Title: PGPC

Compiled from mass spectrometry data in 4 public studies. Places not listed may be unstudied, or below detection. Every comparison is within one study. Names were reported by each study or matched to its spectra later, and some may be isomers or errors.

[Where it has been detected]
blood plasma (Homo sapiens) [1 study]
lung airways (Mus musculus) [1 study]
liver (Mus musculus) [1 study]
blood plasma (Mus musculus) [1 study]

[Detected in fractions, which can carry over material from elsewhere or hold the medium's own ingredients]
skeletal muscle, mitochondria (Mus musculus) [1 study]